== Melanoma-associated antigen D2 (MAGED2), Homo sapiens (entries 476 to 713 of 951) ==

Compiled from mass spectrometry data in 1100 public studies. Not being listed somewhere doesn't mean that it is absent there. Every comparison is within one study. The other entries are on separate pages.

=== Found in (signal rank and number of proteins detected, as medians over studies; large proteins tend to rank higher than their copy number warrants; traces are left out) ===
SU-DIPGXIII cells — #1700 of 2600 (1 study)
teratoma — #1900 of 3400 (1 study)
CD8+ CAR-T cells — #2600 of 6400 (1 study)
tonsil — #2300 of 5000 (1 study)
skin-derived mast cells — #2100 of 4100 (1 study)
3D bone model — #1900 of 3300 (1 study)
naive T cells — #2400 of 5400 (1 study)
exocrine pancreas — #2700 of 6700 (1 study)
DU145 cells — #2600 of 6200 (2 studies, 2000 to 3300)
skin — #2400 of 5000 (4 studies, 1800 to 2800)
HMEC-1 cells — #1900 of 3300 (1 study)
colorectal tumor — #3000 of 8000 (2 studies, 1900 to 4100)
mitral valve — #1800 of 3000 (1 study)
adipose-derived stem cells — #1900 of 3100 (1 study)
CaOV3 cells — #2400 of 5000 (1 study)
BT12 cells — #1600 of 2400 (1 study)
gingival fibroblasts (Homo sapiens with Human alphaherpesvirus 1) — #2400 of 5200 (1 study)
143B cells — #2300 of 4500 (1 study)
urinary bladder — #2300 of 4600 (1 study)
blood — #2000 of 3400 (1 study)
BeWo b30 cells — #2200 of 4000 (1 study)
HCT-15 cells — #2600 of 5900 (2 studies, 2300 to 2900)
H4 neuroglioma cells — #2000 of 3500 (1 study)
adrenal gland — #2900 of 6900 (2 studies, 1700 to 4000)
kidney — #2300 of 4500 (3 studies, 1600 to 2400)
KM12 cells — #2500 of 5500 (2 studies, 1400 to 3700)
MOLM-13 cells — #3000 of 7600 (2 studies, 2800 to 3200)
MCF10A cells — #2900 of 7300 (4 studies, 2300 to 3700)
THP-1 cells (Homo sapiens with Mycobacterium marinum) — #1900 of 3100 (1 study)
pancreas — #2800 of 6300 (2 studies, 2100 to 3500)
A431 cells — #3100 of 8000 (2 studies, 1000 to 5300)
BxPC-3 cells — #2100 of 3400 (2 studies)
temporal artery — #2300 of 4200 (1 study)
OE19 cells — #2000 of 3200 (1 study)
mature monocyte-derived dendritic cells — #2200 of 3800 (1 study)
myocardium — #2800 of 6000 (1 study)
UPMM2 cells — #2000 of 3000 (1 study)
Ramos cells — #2900 of 6600 (3 studies, 2900 to 3800)
neuroblastoma cells — #2200 of 3800 (1 study)
monocyte-derived macrophages — #2700 of 5700 (5 studies, 1700 to 3700)
C-28/I2 cells — #2200 of 3800 (1 study)
right atrial appendage — #2300 of 3900 (1 study)
brain — #2700 of 5700 (2 studies)
Mono-Mac-6 cells — #2800 of 6000 (1 study)
anterior lens capsule — #2700 of 5500 (1 study)
oral squamous cell carcinoma — #2500 of 4600 (1 study)
MV4-11 cells — #3000 of 6700 (5 studies, 2800 to 4200)
iPSC-derived macrophages — #2500 of 4500 (4 studies, 2100 to 5200)
cerebellum — #2300 of 3700 (2 studies)
T-REx-293 cells — #3100 of 7100 (2 studies, 2000 to 4200)
subcutaneous adipose tissue — #2300 of 3900 (1 study)
NCI-H2030 cells — #2800 of 5600 (2 studies, 2500 to 3100)
activated CD4+ T cells — #2200 of 3400 (1 study)
hippocampal graft (Homo sapiens with Mus musculus) — #3300 of 7600 (1 study)
IGROV1 cells — #2700 of 5200 (1 study)
colorectal cancer organoids — #3000 of 6300 (2 studies, 2300 to 3700)
craniopharyngioma — #2800 of 5300 (1 study)
pheochromocytoma cells — #2300 of 3600 (1 study)
left ventricle — #2800 of 5600 (4 studies, 750 to 3300)
glioblastoma primary cells — #2100 of 3200 (1 study)
left atrium — #2800 of 5300 (1 study)
pancreatic cancer cell lines — #2300 of 3500 (1 study)
KG-1 cells — #3000 of 6000 (1 study)
AML cells — #2900 of 5700 (2 studies, 1700 to 4100)
A431/CCKBR cells — #2300 of 3500 (1 study)
Flp-In 293 cells — #3400 of 7700 (1 study)
glioblastoma tumor — #2200 of 3100 (1 study)
mammary epithelial and breast cancer cell lines — #2500 of 4300 (1 study)
Merkel cell carcinoma xenograft tumor (Homo sapiens with Mus musculus) — #4000 of 11000 (1 study)
substantia nigra — #2800 of 5200 (1 study)
SKM-1 cells — #3000 of 6000 (1 study)
hippocampus — #2500 of 4200 (1 study)
SW1463 cells — #3600 of 8600 (1 study)
LS180 cells — #4100 of 11000 (1 study)
transplanted colon organoids — #3200 of 6700 (1 study)
HBEC3-KT cells — #2700 of 4600 (1 study)
OV81.2 cells — #3300 of 7200 (1 study)
SCaBER cells — #2900 of 5400 (1 study)
ME-1 cells — #3000 of 5800 (1 study)
NIH:OVCAR-3 cells — #2800 of 4900 (1 study)
thoracic aorta — #3300 of 6800 (1 study)
lung tumor — #3000 of 5700 (4 studies, 2100 to 4100)
exocrine pancreas parenchyma — #3100 of 5900 (1 study)
temporal cortex — #2800 of 4800 (2 studies, 2700 to 2900)
MIA PaCa-2 cells — #3200 of 6100 (6 studies, 1300 to 4200)
SiHa cells (Homo sapiens with Human papillomavirus type 16) — #2500 of 3900 (1 study)
enteroids — #3200 of 6300 (1 study)
memory T cells — #3000 of 5500 (1 study)
kidney tubules — #2900 of 5000 (1 study)
LS174T cells — #3100 of 6000 (1 study)
KG-1a cells — #3200 of 6000 (1 study)
vertebra bone marrow — #3000 of 5400 (1 study)
mature monocyte-derived dendritic cells (Homo sapiens with human herpesvirus 2) — #2500 of 3800 (1 study)
HSMM-C3 cells — #2600 of 4100 (1 study)
KM12C cells — #3400 of 6800 (1 study)
intermediate monocytes — #2700 of 4100 (1 study)
SU.86.86 cells — #3700 of 7900 (1 study)
white matter — #3000 of 5200 (2 studies, 2500 to 3500)
bile duct — #2800 of 4600 (1 study)
KM12SM cells — #3400 of 6700 (1 study)
AGS cells — #3400 of 6400 (2 studies, 3000 to 3700)
intestinal epithelial cell monolayers — #3100 of 5500 (1 study)
EOL-1 cells — #3200 of 5900 (1 study)
AMO-1 cells — #3100 of 5300 (1 study)
carotid atherosclerotic plaque — #2800 of 4400 (1 study)
skeletal muscle — #3000 of 4900 (2 studies, 2600 to 3300)
OECM-1 cells — #3500 of 6700 (1 study)
colon cancer cells — #3300 of 6100 (1 study)
monocyte-derived mature dendritic cells (Homo sapiens with Human alphaherpesvirus 1) — #2700 of 3900 (1 study)
THP-1 macrophages — #3200 of 5500 (7 studies, 410 to 3500)
interventricular septum — #3200 of 5400 (1 study)
colon goblet cells — #3600 of 6800 (1 study)
MM6 cells — #3400 of 5900 (1 study)
dentate gyrus — #3100 of 4900 (1 study)
THP-1 macrophages (Homo sapiens with Vaccinia virus) — #3800 of 7200 (1 study)
cerebral cortex — #3500 of 6200 (2 studies, 2600 to 4400)
WaGa cells (Homo sapiens with Merkel cell polyomavirus) — #2900 of 4200 (1 study)
acute myeloid leukemia cells — #3000 of 4300 (1 study)
HPAF-II cells — #3200 of 4900 (1 study)
mobilized peripheral blood CD34+ cells — #4200 of 8300 (1 study)
LGG275 astrocytoma cells — #3400 of 5300 (1 study)
liver — #3400 of 5300 (4 studies, 2500 to 4400)
leukemic stem/progenitor cells — #4200 of 7800 (1 study)
CD4+CCR6+ T cells — #3400 of 5000 (1 study)
N/TERT-1 keratinocytes — #4000 of 6900 (1 study)
jejunal enteroids — #4000 of 6700 (1 study)
CD4+ CAR-T cells — #3500 of 5100 (1 study)
CD4+ T cells — #4400 of 7700 (2 studies, 4300 to 4500)
skin organoid epidermis — #4200 of 7100 (1 study)
peripheral blood leukemia cells — #3900 of 5800 (1 study)
OV231 cells — #4400 of 7200 (1 study)
intestinal organoid monolayers (Homo sapiens with microbial community) — #4300 of 6300 (1 study)
PEO1 cells — #4400 of 6300 (1 study)
head and neck squamous cell carcinoma tumor — #6300 of 9200 (1 study)

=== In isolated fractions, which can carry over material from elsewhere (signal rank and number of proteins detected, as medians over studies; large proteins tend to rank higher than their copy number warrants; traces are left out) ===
Huh7 cells, cytoplasm — #260 of 5700 (1 study)
fibroblasts, cytosol — #350 of 6100 (1 study)
rhabdomyosarcoma cells, membranes — #340 of 4500 (1 study)
HEK293T cells, gel filtration complex fractions — #200 of 1500 (1 study)
fibroblasts, cytosol (Homo sapiens with Murine respirovirus) — #450 of 5900 (1 study)
naive pluripotent stem cells, chromatin — #460 of 5600 (1 study)
HEK293 cells, polysome fractions 11-20 — #310 of 2300 (1 study)
MDA-MB-231 cells, nucleus — #480 of 4600 (1 study)
U2OS cells, SDS-insoluble fraction — #250 of 1000 (1 study)
U2OS cells, nucleus — #450 of 3100 (1 study)
PC-3 cells, extracellular vesicles — #550 of 3600 (1 study)
U2OS cells, mitochondria — #440 of 2100 (1 study)
MDA-MB-231 cells, membranes — #650 of 4300 (1 study)
HEK293 cells, polysome fractions 9-10 — #550 of 2900 (1 study)
Kelly cells, plasma membrane — #610 of 3400 (1 study)
H1299 cells, nuclear inclusions — #630 of 3300 (1 study)
metastatic melanoma tissue, extracellular vesicles — #860 of 6000 (1 study)
HEK293F cells, cytosol — #600 of 2900 (1 study)
HEK293F cells, cytoplasm — #870 of 5700 (1 study)
MDA-MB-231 cells, cytosol — #760 of 4200 (1 study)
fetal cortex cerebroids, insoluble extracellular matrix fraction — #620 of 2500 (1 study)
NCI-H358 cells in decellularized lung scaffold, extracellular matrix extract (Homo sapiens with Rattus norvegicus) — #680 of 3000 (1 study)
AMO-1 cells, cell surface — #640 of 2600 (1 study)
LNCaP cells, extracellular vesicles — #790 of 3800 (1 study)
kidney organoids, cellular fraction — #820 of 4100 (1 study)
fetal cortex cerebroids, soluble ECM fraction — #680 of 2800 (1 study)
pancreatic ductal adenocarcinoma cells, secretome — #720 of 3100 (1 study)
myoblasts, membranes — #730 of 3000 (1 study)
fibroblasts, nucleus (Homo sapiens with Murine respirovirus) — #1100 of 6600 (1 study)
fibroblasts, organelles — #1200 of 6700 (1 study)
fibroblasts, organelles (Homo sapiens with Murine respirovirus) — #1200 of 6700 (1 study)
fetal cortex cerebroids, cellular CHAPS-soluble fraction — #740 of 2700 (1 study)
HEK293T cells, microsomes — #1200 of 6400 (1 study)
iPSC-derived motor neurons, synaptosomes — #920 of 3300 (1 study)
kidney organoids, extracellular matrix — #950 of 3500 (1 study)
NCCIT cells, membranes — #940 of 3400 (1 study)
HEK293T cells, REEP5-positive ER membrane vesicles — #980 of 3700 (1 study)
K562 cells, NP-40-soluble fraction — #1200 of 5400 (1 study)
plasma cells, cell surface — #1000 of 3500 (1 study)
iPSC-derived cardiac fibroblast matrix, decellularized extracellular matrix — #1300 of 5700 (1 study)
fibroblasts, nucleus — #1400 of 6600 (1 study)
cancer-associated fibroblasts, culture medium — #1100 of 4100 (1 study)
HEK293T cells, extracellular vesicles — #1100 of 4200 (1 study)
NB-EBC1 cells, plasma membrane — #1200 of 5000 (1 study)
colorectal cancer cell lines, culture medium — #1200 of 4100 (1 study)
engineered vascular tissue, soluble extract — #1700 of 8100 (1 study)
Jurkat cells, extracellular vesicles — #1300 of 4600 (1 study)
NBL-S cells, plasma membrane — #1300 of 4800 (1 study)
engineered vascular tissue, ECM-enriched extract (guanidine) — #1700 of 7800 (1 study)
neuroblastoma xenograft, plasma membrane — #1300 of 4300 (1 study)
LAPC-4 cells, extracellular vesicles — #1500 of 5600 (1 study)
IMR-90 cells, insoluble fraction — #1800 of 7300 (1 study)

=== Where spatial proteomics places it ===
cytosol — NCI-H1975 cells, NCI-H727 cells, HFFF2 cells, SGBS adipocytes, THP-1 cells, iPSC-CMs, A549 cells

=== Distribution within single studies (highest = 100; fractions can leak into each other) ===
thyroid cancer cells 100, skin cancer cell lines 75, kidney cancer cell lines 68, pleura cancer cell lines 57, down to esophagus cancer cell lines 17
ABC-1 cells 100, PC-3 cells 92, RERF-LC-KJ cells 25
MCF7 cells 100, HCC1569 cells 82, BT-549 cells 74, LCC2 cells 73, down to HCC1937 cells 40
T47D cells 100, HCC1419 cells 86, MDA-MB-157 cells 66, MCF7 cells 66, down to HCC38 cells 37
liver sinusoidal endothelial cells 100, hepatic stellate cells 85, Kupffer cells 4, hepatocytes 2
embryoid bodies 100, induced pluripotent stem cells 75, foreskin fibroblasts 46
induced pluripotent stem cells 100, RKO cells 31, HT-29 cells 30
embryonic stem cells 100, embryoid bodies 89, foreskin fibroblasts 56
Kasumi-1 cells 100, SET-2 cells 83, HEL92.1.7 cells 66, U-937 cells 66, down to OCI-AML5 cells 4
G-361 cells 100, RPMI-7951 cells 59, SK-MEL-1 cells 47, A375 cells 33, down to SK-MEL-3 cells 19
BE-13 cells 100, COG-LL-332h cells 94, P12-ICHIKAWA cells 89, RPMI-8402 cells 88, down to Kasumi-2 cells 40
TT cells 100, KYSE-270 cells 88, COR-L24 cells 41, SU.86.86 cells 18
2102Ep cells 100, embryonic stem cells 92, foreskin fibroblasts 38
SK-BR-3 cells membranes 100, Caco-2 cells membranes 77, PNT2 cells membranes 26
fractions of trophectoderm stem cells: whole 100, extracellular vesicles 65, nanovesicles 49
SK-N-AS cells 100, HEK293T cells 89, Jurkat cells 44, CAL-33 cells 15
U2OS cells 100, HEK293T cells 46, RPE1 cells 42, HCT116 cells 20
PLC/PRF/5 cells 100, HuH-6 cells 89, SNU-387 cells 76, SNU-182 cells 75, down to Hep3B cells 20
SK-MEL-2 cells 100, MCF7 cells 55, NCI-H1975 cells 51, LPS141 cells 49, down to BLM cells 12
cancer-associated fibroblasts culture medium 100, colorectal cancer cell lines culture medium 97, lung cancer cell lines culture medium 73, pancreatic cancer cell lines culture medium 51
SW1990 cells 100, PANC-1 cells 62, AsPC-1 cells 40, MIA PaCa-2 cells 34, down to Panc 10.05 cells 8
U2OS cells 100, GAMG cells 68, A549 cells 48, HEK293 cells 28, down to RKO cells 6
PLC/PRF/5 cells 100, Huh-6 cells 88, SNU-387 cells 75, SNU-182 cells 75, down to Hep3B cells 20
GIN28 cells membranes 100, GIN8 cells membranes 59, GIN31 cells membranes 51, astrocytes membranes 43
OVSAHO cells 100, SK-OV-3 cells 91, KURAMOCHI cells 60, JHOC-5 cells 58, down to NIH:OVCAR-3 cells 33
fractions of neural stem cells: cytosol 100, whole 86, nucleus 27
MDA-MB-231 cells 100, BT-549 cells 43, MCF10A cells 1
fractions of HEK293T cells: microsomes 100, whole 96, SEC61b-positive ER membrane vesicles 48
fractions of MDA-MB-231 cells: small extracellular vesicles 100, motile vesicles 87, blebbisomes 79, large extracellular vesicles 20

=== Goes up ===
22Rv1 prostate cancer cells vs benign RWPE-1 cells, both in MEM, in human 22Rv1 prostate cancer cells vs human RWPE-1 benign prostate epithelial cells: 6.4-fold (n=3)
gemcitabine (20 nM, 24 h) vs untreated, in human A375 melanoma cells: 1.6-fold (n=3)
actinomycin D + nutlin-3a vs untreated, in human A549 lung carcinoma cells (lysate): 2.5-fold (n=3)
NS1 G184R vs NS1 G184 virus (dsRNA-binding mutant, F103/M106 background), in human A549 cells: 1.6-fold (n=6)
adrenocortical tumour vs normal adrenal tissue, in adrenal gland tissue from children: 1.5-fold (n=32)
ML-792 (SUMOi) vs DMSO, 24 h after induction, in chromatin fraction of human BLaER1 cells: 1.9-fold (n=3)
triple-negative breast tumor vs matched adjacent non-tumor tissue, in surgically resected breast tissue from patients with triple-negative breast cancer: 2.9-fold (n=9)
BT-549 triple-negative breast cancer cells vs non-tumorigenic MCF-10A cells, in human BT-549 breast cancer cells vs human MCF-10A breast epithelial cells: 28-fold (n=9)
day 120 vs day 0 of differentiation, in human cerebral organoids derived from stem cells: 1.3-fold (n=4)
24 h after BCR stimulation vs before stimulation, in primary chronic lymphocytic leukemia B cells from peripheral blood of patients, cultured ex vivo: 2.4-fold (n=6)
colon tumour vs non-tumour mucosa, in extracellular vesicles isolated from the interstitium of human colon tissue: 2.1-fold (n=10)
primary colorectal carcinoma vs normal adjacent mucosa, in colon tissue of patients with metastatic colorectal cancer: 3.2-fold (n=4)
colorectal cancer tumor vs adjacent normal tissue, in colon tissue from colorectal cancer patients: 2-fold (n=45)
embryoid bodies vs iPSCs, in embryoid bodies differentiated from human hi12 iPSCs vs human hi12 induced pluripotent stem cells: 1.3-fold (n=3)
polychromatophilic stage vs late basophilic stage, in FACS-sorted erythroid cells from in vitro differentiation of human CD34+ hematopoietic stem and progenitor cells: 1.7-fold (n=4)
orthochromatic stage vs polychromatophilic stage, in FACS-sorted erythroid cells from in vitro differentiation of human CD34+ hematopoietic stem and progenitor cells: 1.7-fold (n=4)
invasive carcinoma vs FOXJ1-negative epithelium, in laser-microdissected epithelial cells from human fallopian tube lesions and high-grade serous carcinoma: 1.8-fold (n=6)
gefitinib-resistant HCC827/GR vs parental HCC827, in human HCC827 lung adenocarcinoma cells: 1.6-fold (n=3)
heat shock vs control, in crude chromatin fraction of human HEK293 cells: 3-fold (n=3)
heat shock followed by recovery vs control, in crude chromatin fraction of human HEK293 cells: 2.6-fold (n=3)
Httex1 72Q vs Httex1 16Q, in urea-soluble insoluble fraction of human HEK293 cells transfected with huntingtin exon 1 constructs: 2.9-fold (n=3)
MRPS27 knockout vs wild type, in human HEK293 cells: 1.6-fold (n=4)